Daphnia magna APZ42_012378 (Acetyl-CoA acetyltransferase, cytosolic)

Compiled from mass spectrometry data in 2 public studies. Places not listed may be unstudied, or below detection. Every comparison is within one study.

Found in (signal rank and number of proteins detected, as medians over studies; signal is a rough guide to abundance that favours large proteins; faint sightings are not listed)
whole body | no. 610 of 4400 (1 study)
whole organism | no. 770 of 2300 (1 study)
gut | no. 1300 of 5000 (1 study)